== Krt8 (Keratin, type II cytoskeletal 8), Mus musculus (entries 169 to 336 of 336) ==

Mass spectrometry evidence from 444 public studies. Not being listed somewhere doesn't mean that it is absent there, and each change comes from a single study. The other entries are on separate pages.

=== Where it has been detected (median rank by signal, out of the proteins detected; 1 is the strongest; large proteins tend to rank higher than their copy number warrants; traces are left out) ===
- cerebellum: no. 3600 of 6600 (5 studies, 1300 to 4700)
- striatum: no. 3900 of 5800 (2 studies, 3600 to 4200)
- primary myoblasts: no. 4000 of 6000 (1 study)
- spermatogonia: no. 4600 of 7300 (1 study)
- glomeruli: no. 6200 of 9700 (1 study)

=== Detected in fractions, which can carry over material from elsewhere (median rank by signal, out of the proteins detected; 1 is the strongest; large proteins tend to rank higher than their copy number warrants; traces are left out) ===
- liver, decellularized extracellular matrix: no. 1 of 140 (1 study)
- prostate dorsolateral lobe, extracellular matrix: no. 3 of 1200 (1 study)
- primary hepatocytes, culture medium: no. 7 of 2900 (1 study)
- epiblast stem cells, chromatin: no. 10 of 4000 (1 study)
- intestine, integral membranes: no. 8 of 1900 (1 study)
- intestinal organoids, mitochondria: no. 10 of 2700 (1 study)
- iKras PDAC cells, OOPS organic phase: no. 10 of 2600 (1 study)
- liver, nuclear extract: no. 25 of 6500 (1 study)
- pancreatic ductal adenocarcinoma cells, integrin adhesion complexes: no. 7 of 420 (1 study)
- primary hepatocytes, insoluble fraction: no. 17 of 2200 (1 study)
- urinary bladder, integral membranes: no. 18 of 1800 (1 study)
- liver, extracellular matrix: no. 36 of 2800 (1 study)
- stem cells, chromatin: no. 62 of 4600 (1 study)
- liver, cytoplasm: no. 78 of 6600 (1 study)
- pancreas, soluble fraction: no. 65 of 4000 (1 study)
- iKras PDAC cells, RNA-bound proteins (OOPS interface): no. 55 of 2200 (1 study)
- lung, insoluble fraction: no. 55 of 2000 (1 study)
- 9091 pancreatic cancer cells, culture medium: no. 73 of 2700 (1 study)
- pancreas, peptide fraction (molecular weight cut-off filtrate): no. 33 of 510 (1 study)
- liver, membranes: no. 90 of 3500 (1 study)
- 8661 pancreatic cancer cells, culture medium: no. 79 of 2600 (1 study)
- reprogrammed hepatocytes, culture medium: no. 65 of 1700 (1 study)
- hepatocytes, culture medium: no. 71 of 1400 (1 study)
- liver, nucleus: no. 100 of 2800 (1 study)
- lung, nuclear extract: no. 190 of 7400 (1 study)
- pancreatic cancer cells, culture medium: no. 120 of 2800 (1 study)
- 4T1 cells, extracellular vesicles: no. 76 of 1100 (1 study)
- lung, integral membranes: no. 120 of 2200 (1 study)
- feces, extracellular proteins (Mus musculus with microbial community): no. 55 of 370 (1 study)
- pancreatic cancer cells, cell surface: no. 81 of 590 (1 study)
- lung, soluble fraction: no. 150 of 1900 (1 study)
- AML12 cells, extracellular vesicles: no. 58 of 240 (1 study)
- embryonic stem cells, mitotic chromosomes: no. 270 of 3100 (1 study)
- liver, pericentric heterochromatin: no. 230 of 2100 (1 study)
- lung, extracellular vesicles: no. 330 of 3600 (1 study)
- kidney, nuclear extract: no. 490 of 7200 (1 study)
- 4T1 cells, big extracellular vesicles: no. 150 of 620 (1 study)
- SCLC cells, extracellular vesicles: no. 300 of 2300 (1 study)
- embryonic stem cells, nucleus: no. 450 of 4900 (2 studies, 350 to 540)
- brown adipose tissue, mitochondria: no. 260 of 1500 (1 study)
- pancreatic cancer cell lines, culture medium: no. 190 of 650 (1 study)
- liver, post-nuclear supernatant: no. 450 of 3800 (1 study)
- liver, mitochondria: no. 350 of 2200 (3 studies, 330 to 410)
- placenta, extracellular vesicles: no. 340 of 1200 (1 study)
- pluripotent stem cells, chromatin: no. 750 of 5600 (1 study)
- brain and spinal cord, myelin: no. 680 of 4400 (1 study)
- embryonic stem cells, chromatin: no. 670 of 4200 (3 studies, 460 to 700)
- small intestinal epithelial cells, membranes: no. 870 of 6400 (1 study)
- brain microvessels, microvascular fragments: no. 1200 of 9100 (1 study)
- early differentiated embryonic stem cells, chromatin: no. 1100 of 4200 (1 study)

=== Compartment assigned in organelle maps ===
- plasma membrane (UniProt gives cytoplasm and nucleus): liver

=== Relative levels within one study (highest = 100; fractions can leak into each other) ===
- left atrium 100, right atrium 62, left ventricle 27, right ventricle 15
- liver 100, lung 46, heart 40, skeletal muscle 31, down to spleen 22
- liver 100, kidney 11, brain 7
- intestinal villus 100, intestinal crypt (Paneth cell-enriched) 29, intestinal smooth muscle 8
- lung 100, kidney 1
- cultured microglia 100, microglia 21
- liver 100, brain 15, kidney 15
- large intestine 100, stomach 81, small intestine 55, liver 45, down to heart 1
- paw skin 100
- septum 100, cerebellum 15, tectum 5, striatum 5, down to hippocampus 3
- fractions of 4T1 cells: blebbisomes 100, motile vesicles 72, large extracellular vesicles 46, 2800 g pellet 43, down to small extracellular vesicles 13

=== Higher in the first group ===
- blastocyst vs full-grown oocyte — blastocysts from C57BL/6J female x PWK/PhJ male mice, cultured in vitro from 8-cell embryos vs full-grown oocytes of C57BL/6J female mice — 2100-fold (n=2)
- mTOR inhibitor (5 days) vs normal E4.5 — single pre-implantation mouse embryos — 1.6-fold (n=4)
- 24 h starvation vs untreated — cultured Kras-driven mouse cancer cells (PMXS vector control line) — 1.3-fold (n=3)
- DSS colitis day 38 vs healthy — decellularized extracellular matrix of colon from mice — 2.9-fold (n=5)
- 4.5 h anti-CD3 restimulation vs IL-2 only, wild type — in vitro activated cytotoxic T lymphocytes from mouse, maintained in IL-2 — 2.1-fold (n=4)
- Hpb infection (day 14) vs naive, in control mice — duodenum of adult MCPT5WT x ST2f/f littermate control mice — 1.8-fold (n=4)
- Hpb infection (day 14) vs naive, in mast cell ST2 cKO mice — duodenum of adult MCPT5Cre x ST2f/f mast cell ST2 conditional knockout mice — 2.2-fold (n=4)
- untreated culture for 12 h vs 0 h — cultured early preimplantation embryos of mice — 9.5-fold (n=2)
- 72 h of epiblast-like cell induction vs untreated — mouse embryonic stem cells (E14TG2a) differentiated towards epiblast-like cells — 30-fold (n=4)
- serum/LIF steady state vs 2iL ground state — mouse E14Tg2a embryonic stem cells — 43-fold (n=3)
- epiblast-like stem cells (72 h) vs 2iL ground state — mouse E14Tg2a embryonic stem cells — 2.2-fold (n=3)
- 2iL to serum/LIF for 1 day vs 2iL — mouse E14Tg2a embryonic stem cells — 2.8-fold (n=3)
- 2iL to serum/LIF for 3 days vs 2iL — mouse E14Tg2a embryonic stem cells — 2.5-fold (n=3)
- 2iL to serum/LIF for 7 days vs 2iL — mouse E14Tg2a embryonic stem cells — 24-fold (n=3)
- NOD vs B6 strain background — mouse embryonic stem cell lines cultured in 2i medium without feeders — 1.6-fold (n=9)
- epiblast-like cells (48 h differentiation) vs naive embryonic stem cells, both wild type — epiblast-like cells differentiated for 48 h from mouse J1 embryonic stem cells vs naive mouse J1 embryonic stem cells cultured in 2i/LIF — 1.6-fold (n=3)
- heterozygous Chchd10 mutant knock-in vs wild type — heart tissue of mice — 1.6-fold (n=4)
- unilateral ureteral obstruction vs sham operation — kidney of adult mice — 93-fold (n=5)
- sepsis-associated acute kidney injury vs sepsis without kidney injury, both 24 h after LPS — kidney of adult male C57BL/6 mice — 2.4-fold (n=6)
- ischemia-reperfusion injury vs sham, both on control diet — kidney of male mice — 3.8-fold (n=3)
- ischemia-reperfusion injury vs sham, both on methionine-deprived diet — kidney of male mice — 2.3-fold (n=3)
- Pkd1nl/nl vs wild type — extracted fraction of kidneys from mice — 9.6-fold (n=4)
- liver-specific Uox knockout vs control — kidney of mice with hepatocyte-specific Uox deletion and control mice — 3.4-fold (n=6)
- DEN-induced tumor vs saline-treated liver — mitochondria isolated from liver of adult C3H/HeJ mice — 1.8-fold (n=8)
- Apc/Smad4 intestinal cancer cachexia vs wild-type littermates, females — liver of C57BL/6N-background mice — 1.5-fold (n=2)
- Apc/Smad4 intestinal cancer cachexia vs wild-type littermates, males — liver of C57BL/6N-background mice — 1.8-fold (n=2)
- high-fat diet steatosis vs control diet — extracellular vesicles secreted from mouse liver — 2.7-fold (n=10)
- hepatocyte Tsc1 knockout with RagA GTP vs wild type — livers of adult female mice after 24 h fasting — 2.8-fold (n=4)
- high-fat diet vs regular chow diet, 6 months — liver of Ldlr-deficient mice — 1.7-fold (n=6)
- cisplatin-treated alveolar lesions vs vehicle-treated central lesions — microdissected small cell lung cancer tumor areas from formalin-fixed lungs of RPF genetically engineered mice — 4-fold (n=3)
- 4F mini-oocytes (day 21) vs in vivo fully grown oocytes — oocyte-like cells (mini-oocytes) induced in culture from mouse embryonic stem cells vs fully grown oocytes collected from ovaries of mice — 2.2-fold (n=3)
- 8F mini-oocytes (day 21) vs in vivo fully grown oocytes — oocyte-like cells (mini-oocytes) induced in culture from mouse embryonic stem cells vs fully grown oocytes collected from ovaries of mice — 33-fold (n=3)
- RNF185 shRNA knockdown vs empty pLKO vector control — mouse prostate cancer MPC3 cells — 3.9-fold (n=3)
- cerulein-induced acute pancreatitis vs sham — pancreas of mice — 2.2-fold (n=6)
- Pax6+/- mutant vs Pax6+/+ control, basal tears — tears of adult female mice — 1.7-fold (n=5)
- aged vs young, in males — tear fluid of C57BL/6 mice — 1.8-fold (n=11)

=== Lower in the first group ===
- trametinib plus nintedanib (3 days) vs untreated — secreted proteins in concentrated culture supernatant of mouse 9091 pancreatic cancer cells — 6.3-fold (n=3)
- trametinib plus nintedanib (7 days) vs untreated — secreted proteins in concentrated culture supernatant of mouse 9091 pancreatic cancer cells — 3.9-fold (n=3)
- DSS colitis day 10 vs healthy — decellularized extracellular matrix of colon from mice — 2.2-fold (n=5)
- ZNG1 mutant vs wild type, both with Beng50 — cultured mouse cells with mutant ZNG1 vs cultured mouse cells with wild-type ZNG1 — 3.5-fold (n=4)
- Usp30 knockout vs wild type, both restimulated with anti-CD3 for 4.5 h — in vitro activated cytotoxic T lymphocytes from mouse, maintained in IL-2 — 2.6-fold (n=4)
- 2i + LIF medium vs serum + LIF medium — 46C mouse embryonic stem cells — 1.9-fold (n=2)
- RDEB vs wild type, 3-4 weeks old — forepaws of mice — 1.9-fold (n=3)
- 48 h vs 0 h — mouse embryonic stem cell-derived gastruloids — 1.9-fold (n=3)
- 72 h vs 0 h — mouse embryonic stem cell-derived gastruloids — 2.3-fold (n=3)
- 96 h vs 0 h — mouse embryonic stem cell-derived gastruloids — 4.3-fold (n=3)
- Foxn1 overexpression vs GFP control, both in normoxia — cultured mouse keratinocytes co-cultured with dermal fibroblasts — 4.5-fold
- 4 weeks vs 1 week of age — kidney of C57BL/6J mice — 1.6-fold (n=10)
- methionine-deprived diet vs control diet, both after ischemia-reperfusion injury — kidney of male mice — 1.7-fold (n=3)
- Mettl9 knockout vs wild type — neural stem cells differentiated in culture from mouse E14 embryonic stem cells — 1.9-fold (n=3)
- early diplotene vs late pachytene spermatocytes — sorted male germ cells from mouse testis — quantified only in Late pachytene (n=3)
- retinoic acid (36 h) vs untreated — in vitro cultured undifferentiated spermatogonia from mouse testis — 1.4-fold (n=3)
- high-fat diet vs control diet — visceral white adipose tissue of adult male C57BL/6 mice — 3.5-fold (n=6)

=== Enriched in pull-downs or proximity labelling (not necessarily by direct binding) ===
- GST-Zfp697 pull-down vs GST alone — GST pull-downs from nuclear extracts of livers of adult male C57BL/6N mice — 3-fold (n=3)
- SSBP1 antibody vs PABPC1 antibody — antibody-guided proximity-labeling pull-downs from mouse RAW264.7 macrophage cells — 2.8-fold (n=3)

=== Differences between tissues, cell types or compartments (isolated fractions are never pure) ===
- big EVs vs small EVs — Mus musculus 4T1 cells — 14-fold higher (n=3)
- MoVes vs small EVs — extracellular vesicles from mouse 4T1 breast cancer cells — 6-fold higher (n=3)
- FnBPA5-positive vs FnBPA5-negative regions — Salmonella-infected cecal mucosa of adult C57BL/6 mice, laser-capture microdissected, day 3 after infection — 2.4-fold lower (n=4)
- cerebellum vs frontal cortex — Mus musculus — quantified only in Cerebellum (n=8)
- cTECs vs mTECs — Mus musculus — 1.6-fold higher (n=3)
- cranial vs spinal motor neurons, both untreated at 0 h — Mus musculus — 2.4-fold lower (n=2)
- BFP-positive vs reporter-negative cells — FACS-sorted cells from mouse embryonic stem cell-derived gastruloids — 1.7-fold lower (n=3)
- RFP-positive vs reporter-negative cells — FACS-sorted cells from mouse embryonic stem cell-derived gastruloids — 18-fold higher (n=3)
- crypt region (Paneth cell-enriched) vs villi — laser-capture microdissected regions of mouse small intestine — 3.7-fold lower (n=3)
- crypt region (Paneth cell-enriched) vs smooth muscle — laser-capture microdissected regions of mouse small intestine — 3.7-fold higher (n=3)
- kidney vs brain — Mus musculus — 1.5-fold higher (n=2)
- kidney vs liver, ZT4 — Mus musculus nuclear extract — 14-fold lower (n=3)
- kidney vs liver, ZT7 — Mus musculus nuclear extract — 17-fold lower (n=3)
- kidney vs liver, ZT10 — Mus musculus nuclear extract — 24-fold lower (n=3)
- left atrium vs left ventricle — heart tissue of mice — 3.7-fold higher (n=3)
- Lgr5-high cells vs Lgr5-low cells — Mus musculus — 2-fold lower (n=12)
- liver vs kidney — Mus musculus — 3.2-fold higher (n=4)
- liver vs brain — Mus musculus — 14-fold higher (n=2)
- liver vs brain — Mus musculus — 6.4-fold higher (n=2)
- lung vs kidney — Mus musculus — 120-fold higher (n=3)
- lung vs liver, ZT7 — Mus musculus nuclear extract — 11-fold lower (n=3)
- lung vs liver, ZT10 — Mus musculus nuclear extract — 3.3-fold lower (n=3)
- right atrium vs right ventricle — heart tissue of mice — 4-fold higher (n=3)
- epithelial cell-enriched fraction vs whole jejunum tissue — Mus musculus — 2.4-fold higher (n=9)

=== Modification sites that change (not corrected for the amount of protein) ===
- S13 phosphorylation (P11679): norepinephrine (30 min) vs untreated — isolated pancreatic islets of mice — 1.4-fold lower (n=3)
- S15 phosphorylation (P11679): long-acting glucagon analogue vs vehicle, wild type on high-fat diet — liver of mice — 2.5-fold lower (n=4)
- S21 phosphorylation (P11679): Fgfr2 lacking exon 18 overexpression vs GFP — mouse NMuMG mammary epithelial cells stably expressing the indicated construct — 1.9-fold higher (n=4)
- S24 phosphorylation (P11679): Fgfr2 lacking exon 18 fused to Bicc1 vs full-length Fgfr2 fused to Bicc1 — mouse NMuMG mammary epithelial cells stably expressing the indicated construct — 1.6-fold higher (n=3)
- S280 phosphorylation (P11679): long-acting glucagon analogue vs vehicle, chow diet — liver of mice — 1.6-fold lower (n=4)
- S34 phosphorylation (P11679): Fgfr2 lacking exon 18 vs full-length Fgfr2 — mouse NMuMG mammary epithelial cells stably expressing the indicated construct — 1.6-fold higher (n=4)
- S37 phosphorylation (P11679): long-acting glucagon analogue vs vehicle, chow diet — liver of mice — 2.3-fold higher (n=4)
- S39 phosphorylation (P11679): Fgfr2 lacking exon 18 overexpression vs GFP — mouse NMuMG mammary epithelial cells stably expressing the indicated construct — 1.7-fold higher (n=4)
- S43 phosphorylation (P11679): Fgfr2 lacking exon 18 overexpression vs GFP — mouse NMuMG mammary epithelial cells stably expressing the indicated construct — 1.9-fold higher (n=4)
- S43 phosphorylation (P11679): Fgfr2 lacking exon 18 vs full-length Fgfr2 — mouse NMuMG mammary epithelial cells stably expressing the indicated construct — 1.8-fold higher (n=4)
- S43 phosphorylation (P11679): Fgfr2 lacking exon 18 fused to Bicc1 vs full-length Fgfr2 fused to Bicc1 — mouse NMuMG mammary epithelial cells stably expressing the indicated construct — 1.7-fold higher (n=3)
- S438 phosphorylation (P11679): Fgfr2 lacking exon 18 overexpression vs GFP — mouse NMuMG mammary epithelial cells stably expressing the indicated construct — 2.6-fold higher (n=4)
- S438 phosphorylation (P11679): Fgfr2 lacking exon 18 vs full-length Fgfr2 — mouse NMuMG mammary epithelial cells stably expressing the indicated construct — 2.2-fold higher (n=4)
- S438 phosphorylation (P11679): Fgfr2 lacking exon 18 fused to Bicc1 vs full-length Fgfr2 fused to Bicc1 — mouse NMuMG mammary epithelial cells stably expressing the indicated construct — 1.7-fold higher (n=3)
- S44 phosphorylation (P11679): hepatocyte Lkb1 knockout vs wild type, fasted — liver of adult male fasted mice with inducible hepatocyte-specific Lkb1 deletion or Cre-negative Lkb1 flox littermate controls — quantified only in WT fasted (n=4)
- S482 phosphorylation (P11679): Fgfr2 lacking exon 18 overexpression vs GFP — mouse NMuMG mammary epithelial cells stably expressing the indicated construct — quantified only in Fgfr2-dE18 (n=4)
- S482 phosphorylation (P11679): Fgfr2 lacking exon 18 vs full-length Fgfr2 — mouse NMuMG mammary epithelial cells stably expressing the indicated construct — quantified only in Fgfr2-dE18 (n=4)
- S482 phosphorylation (P11679): Fgfr2 lacking exon 18 fused to Bicc1 vs full-length Fgfr2 fused to Bicc1 — mouse NMuMG mammary epithelial cells stably expressing the indicated construct — 2.7-fold higher (n=3)
- T26 phosphorylation (P11679): 72 h of epiblast-like cell induction vs untreated — mouse embryonic stem cells (E14TG2a) differentiated towards epiblast-like cells — quantified only in 72 h (n=4)
- Y149 phosphotyrosine (P11679): Fgfr2 lacking exon 18 vs full-length Fgfr2 — mouse NMuMG mammary epithelial cells stably expressing the indicated construct — quantified only in Fgfr2-dE18 (n=3)
- Y210 phosphotyrosine (P11679): Fgfr2 lacking exon 18 vs full-length Fgfr2 — mouse NMuMG mammary epithelial cells stably expressing the indicated construct — 3.6-fold higher (n=3)
- Y380 phosphotyrosine (P11679): Fgfr2 lacking exon 18 vs full-length Fgfr2 — mouse NMuMG mammary epithelial cells stably expressing the indicated construct — 4.5-fold higher (n=3)